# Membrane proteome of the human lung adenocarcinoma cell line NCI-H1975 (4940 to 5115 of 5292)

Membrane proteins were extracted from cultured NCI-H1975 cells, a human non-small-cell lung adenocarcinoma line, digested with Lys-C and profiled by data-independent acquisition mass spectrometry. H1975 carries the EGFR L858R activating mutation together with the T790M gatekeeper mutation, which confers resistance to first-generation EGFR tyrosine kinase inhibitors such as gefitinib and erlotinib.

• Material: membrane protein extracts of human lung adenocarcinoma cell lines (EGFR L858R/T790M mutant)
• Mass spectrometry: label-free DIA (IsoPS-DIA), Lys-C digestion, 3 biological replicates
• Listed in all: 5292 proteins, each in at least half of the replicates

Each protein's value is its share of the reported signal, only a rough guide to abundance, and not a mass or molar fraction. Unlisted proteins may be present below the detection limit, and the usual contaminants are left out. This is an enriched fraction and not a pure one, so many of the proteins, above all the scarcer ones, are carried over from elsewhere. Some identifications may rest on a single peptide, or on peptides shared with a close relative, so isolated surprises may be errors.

• HMGA2 (High mobility group protein HMGI-C) [P52926] | 4 ppm, known location: nucleus
• CLDN23 (Claudin-23) [Q96B33] | 4 ppm, known location: cell junction and tight junction
• ABAT (4-aminobutyrate aminotransferase, mitochondrial) [P80404] | 4 ppm, known location: mitochondrion
• NRBF2 (Nuclear receptor-binding factor 2) [Q96F24] | 4 ppm, known location: nucleus and cytoplasm
• ELOVL1 (Very long chain fatty acid elongase 1) [Q9BW60] | 4 ppm, known location: endoplasmic reticulum
• MRPS28 (Small ribosomal subunit protein bS1m) [Q9Y2Q9] | 4 ppm, known location: mitochondrion
• CORO2A (Coronin-2A) [Q92828] | 4 ppm
• NSUN5P2 (Putative methyltransferase NSUN5C) [Q63ZY6] | 4 ppm
• EHBP1L1 (EH domain-binding protein 1-like protein 1) [Q8N3D4] | 4 ppm, known location: endosome
• DTD1 (D-aminoacyl-tRNA deacylase 1) [Q8TEA8] | 4 ppm, known location: nucleus and cytoplasm
• MBD4 (Methyl-CpG-binding domain protein 4) [O95243] | 4 ppm, known location: nucleus
• PGAP1 (GPI inositol-deacylase) [Q75T13] | 3.9 ppm, known location: endoplasmic reticulum
• GMPR2 (GMP reductase 2) [Q9P2T1] | 3.9 ppm
• PSD3 (PH and SEC7 domain-containing protein 3) [Q9NYI0] | 3.9 ppm, known location: cell membrane and cell projection
• SLC25A38 (Mitochondrial glycine transporter) [Q96DW6] | 3.9 ppm, known location: mitochondrion
• TMEM250 (Transmembrane protein 250) [H0YL14] | 3.9 ppm, found in 2 of 3, known location: membrane and nucleus
• KCNQ5 (Potassium voltage-gated channel subfamily KQT member 5) [Q9NR82] | 3.9 ppm, known location: cell membrane
• BSDC1 (BSD domain-containing protein 1) [Q9NW68] | 3.9 ppm, found in 2 of 3
• GET1 (Guided entry of tail-anchored proteins factor 1) [O00258] | 3.9 ppm, found in 2 of 3, known location: endoplasmic reticulum
• TRIM2 (Tripartite motif-containing protein 2) [Q9C040] | 3.9 ppm, found in 2 of 3, known location: cytoplasm
• CYP4X1 (Cytochrome P450 4X1) [Q8N118] | 3.9 ppm, found in 2 of 3, known location: endoplasmic reticulum and microsome membrane
• TTC39C (Tetratricopeptide repeat protein 39C) [Q8N584] | 3.9 ppm
• ERGIC2 (Endoplasmic reticulum-Golgi intermediate compartment protein 2) [Q96RQ1] | 3.9 ppm, known location: endoplasmic reticulum and Golgi
• SNX25 (Sorting nexin-25) [Q9H3E2] | 3.9 ppm, known location: endosome membrane
• KCNJ15 (ATP-sensitive inward rectifier potassium channel 15) [Q99712] | 3.9 ppm, found in 2 of 3, known location: membrane and cell membrane
• LYRM4 (LYR motif-containing protein 4) [Q9HD34] | 3.9 ppm, known location: mitochondrion and nucleus
• CYP1B1 (Cytochrome P450 1B1) [Q16678] | 3.9 ppm, found in 2 of 3, known location: endoplasmic reticulum and microsome membrane
• TRAM1 (Translocating chain-associated membrane protein 1) [Q15629] | 3.8 ppm, known location: endoplasmic reticulum
• SH3TC2 (SH3 domain and tetratricopeptide repeat-containing protein 2) [Q8TF17] | 3.8 ppm, found in 2 of 3
• NRCAM (Neuronal cell adhesion molecule) [Q92823] | 3.8 ppm, known location: cell membrane and cell projection
• NCK1 (SH2/SH3 adapter protein NCK1) [P16333] | 3.8 ppm, known location: cytoplasm and endoplasmic reticulum
• FYN (Tyrosine-protein kinase Fyn) [P06241] | 3.8 ppm, known location: cytoplasm and nucleus
• ALDH5A1 (Succinate-semialdehyde dehydrogenase, mitochondrial) [P51649] | 3.8 ppm, known location: mitochondrion
• POLB (DNA polymerase beta) [P06746] | 3.8 ppm, found in 2 of 3, known location: nucleus and cytoplasm
• RCE1 (CAAX prenyl protease 2) [Q9Y256] | 3.8 ppm, known location: endoplasmic reticulum
• IL4R (Interleukin-4 receptor subunit alpha) [P24394] | 3.8 ppm, found in 2 of 3, known location: cell membrane and secreted
• RASGEF1A (Ras-GEF domain-containing family member 1A) [Q8N9B8] | 3.8 ppm
• RGS9 (Regulator of G-protein signaling 9) [O75916] | 3.8 ppm, known location: membrane
• FASTKD3 (FAST kinase domain-containing protein 3, mitochondrial) [Q14CZ7] | 3.8 ppm, known location: mitochondrion
• SLC29A3 (Equilibrative nucleoside transporter 3) [Q9BZD2] | 3.8 ppm, known location: lysosome and late endosome membrane
• CDH17 (Cadherin-17) [Q12864] | 3.8 ppm, known location: cell membrane
• ZNF512 (Zinc finger protein 512) [Q96ME7] | 3.8 ppm, known location: nucleus
• LRP11 (Low-density lipoprotein receptor-related protein 11) [Q86VZ4] | 3.8 ppm, found in 2 of 3, known location: membrane
• P3H3 (Prolyl 3-hydroxylase 3) [Q8IVL6] | 3.8 ppm, found in 2 of 3, known location: endoplasmic reticulum
• MED27 (Mediator of RNA polymerase II transcription subunit 27) [Q6P2C8] | 3.8 ppm, known location: nucleus
• MFSD6 (Major facilitator superfamily domain-containing protein 6) [Q6ZSS7] | 3.8 ppm, known location: membrane
• UBE2E1/UBE2E3/UBE2E2 (Ubiquitin-conjugating enzyme E2 E1) [P51965] | 3.7 ppm, found in 2 of 3, known location: nucleus
• SOS2 (Son of sevenless homolog 2) [Q07890] | 3.7 ppm
• CSGALNACT2 (Chondroitin sulfate N-acetylgalactosaminyltransferase 2) [Q8N6G5] | 3.7 ppm, known location: Golgi
• PTPRB (Receptor-type tyrosine-protein phosphatase beta) [P23467] | 3.7 ppm, known location: membrane
• MAPK8IP3 (C-Jun-amino-terminal kinase-interacting protein 3) [Q9UPT6] | 3.7 ppm, known location: cytoplasm and Golgi
• NUDT9 (ADP-ribose pyrophosphatase, mitochondrial) [Q9BW91] | 3.7 ppm, known location: mitochondrion
• DMAC2 (Distal membrane-arm assembly complex protein 2) [Q9NW81] | 3.7 ppm, known location: mitochondrion
• ELOA (Elongin-A) [Q14241] | 3.7 ppm, known location: nucleus
• LY6E (Lymphocyte antigen 6E) [Q16553] | 3.6 ppm, known location: cell membrane
• H3-4 (Histone H3.1t) [Q16695] | 3.6 ppm, found in 2 of 3, known location: nucleus and chromosome
• ABCC10 (ATP-binding cassette sub-family C member 10) [Q5T3U5] | 3.6 ppm, known location: cell membrane and basolateral cell membrane
• MTX3 (Metaxin-3) [Q5HYI7] | 3.6 ppm, found in 2 of 3, known location: mitochondrion
• COL6A2 (Collagen alpha-2(VI) chain) [P12110] | 3.6 ppm, known location: secreted and extracellular space
• TGFBRAP1 (Transforming growth factor-beta receptor-associated protein 1) [Q8WUH2] | 3.6 ppm, known location: cytoplasm and early endosome
• YIPF6 (Protein YIPF6) [Q96EC8] | 3.5 ppm, known location: Golgi
• PRAME (Melanoma antigen preferentially expressed in tumors) [P78395] | 3.5 ppm, known location: nucleus and chromosome
• EML2 (Echinoderm microtubule-associated protein-like 2) [O95834] | 3.5 ppm, known location: cytoplasm and cytoskeleton
• FNBP1 (Formin-binding protein 1) [Q96RU3] | 3.5 ppm, known location: cytoplasm and cytoskeleton
• IL31RA (Interleukin-31 receptor subunit alpha) [Q8NI17] | 3.5 ppm, known location: cell membrane and presynaptic cell membrane
• TNFRSF10D (Tumor necrosis factor receptor superfamily member 10D) [Q9UBN6] | 3.5 ppm, known location: membrane
• NETO2 (Neuropilin and tolloid-like protein 2) [Q8NC67] | 3.5 ppm, known location: membrane
• TSC1 (Hamartin) [Q92574] | 3.5 ppm, known location: lysosome and cytoplasm
• NT5DC3 (5'-nucleotidase domain-containing protein 3) [Q86UY8] | 3.5 ppm
• RHBDF2 (Inactive rhomboid protein 2) [Q6PJF5] | 3.5 ppm, known location: endoplasmic reticulum and cell membrane
• TRUB1 (Pseudouridylate synthase TRUB1) [Q8WWH5] | 3.5 ppm, known location: nucleus and cytoplasm
• B4GALT2 (Beta-1,4-galactosyltransferase 2) [O60909] | 3.5 ppm, found in 2 of 3, known location: Golgi
• DAND5 (DAN domain family member 5) [Q8N907] | 3.5 ppm, found in 2 of 3, known location: secreted
• RIDA (2-iminobutanoate/2-iminopropanoate deaminase) [P52758] | 3.5 ppm, known location: cytoplasm and nucleus
• PPP2R5A (Serine/threonine-protein phosphatase 2A 56 kDa regulatory subunit alpha isoform) [Q15172] | 3.5 ppm, known location: cytoplasm and nucleus
• GGPS1 (Geranylgeranyl pyrophosphate synthase) [O95749] | 3.5 ppm, known location: cytoplasm and perinuclear region
• TFPI (Tissue factor pathway inhibitor) [P10646] | 3.4 ppm, found in 2 of 3, known location: secreted and microsome membrane
• MIGA1 (Mitoguardin 1) [Q8NAN2] | 3.4 ppm, known location: mitochondrion
• CHMP4A (Charged multivesicular body protein 4a) [Q9BY43] | 3.4 ppm, known location: cytoplasmic vesicle membrane and late endosome membrane
• ANXA9 (Annexin A9) [O76027] | 3.4 ppm
• ANGPTL3 (Angiopoietin-related protein 3) [Q9Y5C1] | 3.4 ppm, known location: secreted and cell projection
• MYO5B (Unconventional myosin-Vb) [Q9ULV0] | 3.4 ppm, known location: cytoplasm
• FGFR3 (Fibroblast growth factor receptor 3) [P22607] | 3.4 ppm, found in 2 of 3, known location: cell membrane and cytoplasmic vesicle
• AAMP (Angio-associated migratory cell protein) [Q13685] | 3.3 ppm, known location: cell membrane and cytoplasm
• TMCC3 (Transmembrane and coiled-coil domain protein 3) [Q9ULS5] | 3.3 ppm, known location: endoplasmic reticulum
• MVK (Mevalonate kinase) [Q03426] | 3.3 ppm, known location: cytoplasm and peroxisome
• FADS1 (Acyl-CoA (8-3)-desaturase) [O60427] | 3.3 ppm, known location: endoplasmic reticulum and mitochondrion
• COQ10B (Coenzyme Q-binding protein COQ10 homolog B, mitochondrial) [Q9H8M1] | 3.3 ppm, known location: mitochondrion
• MAN2B2 (Epididymis-specific alpha-mannosidase) [Q9Y2E5] | 3.3 ppm, found in 2 of 3, known location: secreted
• SCAMP3 (Secretory carrier-associated membrane protein 3) [O14828] | 3.3 ppm, known location: membrane
• PLSCR4 (Phospholipid scramblase 4) [Q9NRQ2] | 3.2 ppm, known location: cell membrane and nucleus
• ACOX3 (Peroxisomal acyl-coenzyme A oxidase 3) [O15254] | 3.2 ppm, found in 2 of 3, known location: peroxisome
• SLC45A4 (Solute carrier family 45 member 4) [Q5BKX6] | 3.2 ppm, known location: membrane
• TCF25 (Ribosome quality control complex subunit TCF25) [Q9BQ70] | 3.2 ppm, known location: nucleus and cytoplasm
• XIAP (E3 ubiquitin-protein ligase XIAP) [P98170] | 3.2 ppm, known location: cytoplasm and nucleus
• MB21D2 (Nucleotidyltransferase MB21D2) [Q8IYB1] | 3.2 ppm
• NDUFB11 (NADH dehydrogenase [ubiquinone] 1 beta subcomplex subunit 11, mitochondrial) [Q9NX14] | 3.2 ppm, known location: mitochondrion
• AKR1C3 (Aldo-keto reductase family 1 member C3) [P42330] | 3.2 ppm, known location: cytoplasm
• MRPL19 (Large ribosomal subunit protein bL19m) [P49406] | 3.1 ppm, known location: mitochondrion
• TP53I3 (Quinone oxidoreductase PIG3) [Q53FA7] | 3.1 ppm
• PDCD10 (Programmed cell death protein 10) [Q9BUL8] | 3.1 ppm, known location: cytoplasm and Golgi
• THSD1 (Thrombospondin type-1 domain-containing protein 1) [Q9NS62] | 3.1 ppm, found in 2 of 3, known location: endosome membrane and cell junction
• CNTRL (Centriolin) [Q7Z7A1] | 3.1 ppm, known location: cytoplasm and cytoskeleton
• ARAP2 (Arf-GAP with Rho-GAP domain, ANK repeat and PH domain-containing protein 2) [Q8WZ64] | 3.1 ppm, known location: cytoplasm
• CTDSP2 (Carboxy-terminal domain RNA polymerase II polypeptide A small phosphatase 2) [O14595] | 3.1 ppm, known location: nucleus
• RNF5 (E3 ubiquitin-protein ligase RNF5) [Q99942] | 3.1 ppm, found in 2 of 3, known location: cell membrane and mitochondrion
• CDCA3 (Cell division cycle-associated protein 3) [Q99618] | 3 ppm, found in 2 of 3, known location: cytoplasm and cytosol
• UBLCP1 (Ubiquitin-like domain-containing CTD phosphatase 1) [Q8WVY7] | 3 ppm, known location: nucleus
• B3GNT2 (N-acetyllactosaminide beta-1,3-N-acetylglucosaminyltransferase 2) [Q9NY97] | 3 ppm, known location: Golgi
• ACP6 (Lysophosphatidic acid phosphatase type 6) [Q9NPH0] | 3 ppm, known location: mitochondrion
• HSPA12A (Heat shock 70 kDa protein 12A) [O43301] | 3 ppm, found in 2 of 3, known location: cytoplasm and nucleus
• MIGA2 (Mitoguardin 2) [Q7L4E1] | 3 ppm, known location: mitochondrion
• NIPA1 (Magnesium transporter NIPA1) [Q7RTP0] | 3 ppm, found in 2 of 3, known location: cell membrane and early endosome
• RALGAPA2 (Ral GTPase-activating protein subunit alpha-2) [Q2PPJ7] | 3 ppm, known location: cytoplasm
• PRELID1 (PRELI domain-containing protein 1, mitochondrial) [Q9Y255] | 3 ppm, known location: mitochondrion
• TMEM123 (Porimin) [Q8N131] | 3 ppm, known location: membrane
• EVA1C (Protein eva-1 homolog C) [P58658] | 2.9 ppm, found in 2 of 3, known location: membrane
• SLC35G1 (Solute carrier family 35 member G1) [Q2M3R5] | 2.9 ppm, known location: cell membrane and endoplasmic reticulum
• NAALAD2 (N-acetylated-alpha-linked acidic dipeptidase 2) [Q9Y3Q0] | 2.9 ppm, found in 2 of 3, known location: cell membrane
• ARHGAP18 (Rho GTPase-activating protein 18) [Q8N392] | 2.9 ppm, known location: cytoplasm
• MRPS25 (Small ribosomal subunit protein mS25) [P82663] | 2.9 ppm, known location: mitochondrion
• COMMD8 (COMM domain-containing protein 8) [Q9NX08] | 2.9 ppm, known location: cytoplasm and nucleus
• CHST11 (Carbohydrate sulfotransferase 11) [Q9NPF2] | 2.9 ppm, known location: Golgi
• NME6 (Nucleoside diphosphate kinase 6) [O75414] | 2.9 ppm, found in 2 of 3
• SUN1 (SUN domain-containing protein 1) [O94901] | 2.9 ppm, known location: nucleus
• TTC4 (Tetratricopeptide repeat protein 4) [O95801] | 2.9 ppm, known location: nucleus and nucleoplasm
• BLTP3B (Bridge-like lipid transfer protein family member 3B) [A0JNW5] | 2.8 ppm, found in 2 of 3, known location: cytoplasm and cytosol
• NDUFS5 (NADH dehydrogenase [ubiquinone] iron-sulfur protein 5) [O43920] | 2.8 ppm, known location: mitochondrion
• PPP1R18 (Phostensin) [Q6NYC8] | 2.8 ppm, found in 2 of 3, known location: cytoplasm and cytoskeleton
• RAB2B (Ras-related protein Rab-2B) [Q8WUD1] | 2.8 ppm, known location: cell membrane and endoplasmic reticulum
• ABCB1 (ATP-dependent translocase ABCB1) [P08183] | 2.8 ppm, found in 2 of 3, known location: cell membrane and apical cell membrane
• FBXL2 (F-box/LRR-repeat protein 2) [Q9UKC9] | 2.8 ppm, known location: membrane
• PARP16 (Protein mono-ADP-ribosyltransferase PARP16) [Q8N5Y8] | 2.8 ppm, found in 2 of 3, known location: endoplasmic reticulum
• CCDC126 (Coiled-coil domain-containing protein 126) [Q96EE4] | 2.8 ppm, known location: secreted
• OSBPL2 (Oxysterol-binding protein-related protein 2) [Q9H1P3] | 2.8 ppm, known location: cytoplasm and cytosol
• ADCK1 (AarF domain-containing protein kinase 1) [Q86TW2] | 2.8 ppm, known location: mitochondrion
• RMDN2 (Regulator of microtubule dynamics protein 2) [Q96LZ7] | 2.8 ppm, found in 2 of 3, known location: membrane and cytoplasm
• NOL6 (Nucleolar protein 6) [Q9H6R4] | 2.8 ppm, known location: nucleus and nucleolus
• MAPK7 (Mitogen-activated protein kinase 7) [Q13164] | 2.7 ppm, known location: cytoplasm and nucleus
• ST6GAL1 (Beta-galactoside alpha-2,6-sialyltransferase 1) [P15907] | 2.7 ppm, known location: Golgi and secreted
• RPS6KB1 (Ribosomal protein S6 kinase beta-1) [P23443] | 2.7 ppm, known location: synapse and synaptosome
• NUP35 (Nucleoporin NUP35) [Q8NFH5] | 2.7 ppm, known location: nucleus and nuclear pore complex
• GRSF1 (G-rich sequence factor 1) [Q12849] | 2.7 ppm, known location: mitochondrion and cytoplasm
• ARMC2 (Armadillo repeat-containing protein 2) [Q8NEN0] | 2.7 ppm, found in 2 of 3
• KIAA0040 (Uncharacterized protein KIAA0040) [Q15053] | 2.7 ppm, found in 2 of 3, known location: membrane
• F10 (Coagulation factor X) [P00742] | 2.7 ppm, known location: secreted
• TUBG2 (Tubulin gamma-2 chain) [Q9NRH3] | 2.6 ppm, found in 2 of 3, known location: cytoplasm and cytoskeleton
• PTRHD1 (Putative peptidyl-tRNA hydrolase PTRHD1) [Q6GMV3] | 2.6 ppm, found in 2 of 3
• CNEP1R1 (Nuclear envelope phosphatase-regulatory subunit 1) [Q8N9A8] | 2.6 ppm, known location: nucleus and cytoplasm
• SLC38A4 (Sodium-coupled neutral amino acid transporter 4) [Q969I6] | 2.6 ppm, found in 2 of 3, known location: cell membrane and cell projection
• YBX2 (Y-box-binding protein 2) [Q9Y2T7] | 2.6 ppm, known location: cytoplasm and nucleus
• ADAMTS12 (A disintegrin and metalloproteinase with thrombospondin motifs 12) [P58397] | 2.6 ppm, found in 2 of 3, known location: secreted and extracellular space
• HPGD (15-hydroxyprostaglandin dehydrogenase [NAD(+)]) [P15428] | 2.6 ppm, found in 2 of 3, known location: cytoplasm
• C1orf198 (Uncharacterized protein C1orf198) [Q9H425] | 2.6 ppm, known location: cytoplasm
• GNA14 (Guanine nucleotide-binding protein subunit alpha-14) [O95837] | 2.6 ppm
• MBOAT2 (Membrane-bound glycerophospholipid O-acyltransferase 2) [Q6ZWT7] | 2.6 ppm, known location: endoplasmic reticulum
• HERC2 (E3 ubiquitin-protein ligase HERC2) [O95714] | 2.6 ppm, known location: cytoplasm and cytoskeleton
• STK26 (Serine/threonine-protein kinase 26) [Q9P289] | 2.6 ppm, found in 2 of 3, known location: cytoplasm and Golgi
• MEN1 (Menin) [O00255] | 2.5 ppm, known location: nucleus
• PFKFB3 (6-phosphofructo-2-kinase/fructose-2,6-bisphosphatase 3) [Q16875] | 2.5 ppm, found in 2 of 3
• DISP1 (Protein dispatched homolog 1) [Q96F81] | 2.5 ppm, known location: membrane
• P3H4 (Endoplasmic reticulum protein SC65) [Q92791] | 2.5 ppm, known location: endoplasmic reticulum
• VANGL2 (Vang-like protein 2) [Q9ULK5] | 2.5 ppm, known location: cell membrane
• TMEM30CP (Cell cycle control protein 50C) [A0ZSE6] | 2.5 ppm, known location: membrane
• BCAS2 (Pre-mRNA-splicing factor SPF27) [O75934] | 2.5 ppm, known location: nucleus and nucleolus
• FAM136A (Protein FAM136A) [Q96C01] | 2.5 ppm, found in 2 of 3
• SRF (Serum response factor) [P11831] | 2.5 ppm, found in 2 of 3, known location: nucleus
• IMMP2L (Mitochondrial inner membrane protease subunit 2) [Q96T52] | 2.5 ppm, known location: mitochondrion
• CLTA (Clathrin light chain A) [P09496] | 2.5 ppm, known location: cytoplasmic vesicle membrane and membrane
• MSTO1 (Protein misato homolog 1) [Q9BUK6] | 2.4 ppm, known location: mitochondrion and cytoplasm
• MRPS21 (Small ribosomal subunit protein bS21m) [P82921] | 2.4 ppm, known location: mitochondrion
• DCAF7 (DDB1- and CUL4-associated factor 7) [P61962] | 2.4 ppm, found in 2 of 3, known location: cytoplasm and nucleus
• TACC2 (Transforming acidic coiled-coil-containing protein 2) [O95359] | 2.4 ppm, known location: cytoplasm and nucleus
• CDK4 (Cyclin-dependent kinase 4) [P11802] | 2.4 ppm, found in 2 of 3, known location: cytoplasm and nucleus
• TLR5 (Toll-like receptor 5) [O60602] | 2.4 ppm, found in 2 of 3, known location: cell membrane
• IFI35 (Interferon-induced 35 kDa protein) [P80217] | 2.4 ppm, known location: cytoplasm and nucleus